ybbJ – Inner membrane protein YbbJ, Escherichia coli

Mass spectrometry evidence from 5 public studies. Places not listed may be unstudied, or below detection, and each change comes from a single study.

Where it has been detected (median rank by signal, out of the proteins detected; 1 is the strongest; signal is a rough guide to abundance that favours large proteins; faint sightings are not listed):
  biofilm	no. 1600 of 2400 (1 study)

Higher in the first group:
  stationary phase (22 h) vs exponential phase (3 h), in Escherichia coli BLR(DE3) cells grown in Luria Bertani broth: 6.5-fold (n=5)

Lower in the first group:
  90 min outgrowth vs stationary phase (0 min), in Escherichia coli K-12 cells growing in LB: 4.5-fold (n=2)
  hfq deletion vs wild type, in Escherichia coli K-12 MG1655 cells grown in Gutnick minimal medium and nitrogen-starved for 24 h: 1.3-fold (n=3)
  nitroxoline-resistant mutant M10 vs wild type, in Escherichia coli ATCC 25922 grown to early stationary phase in Mueller-Hinton broth: 1.6-fold (n=4)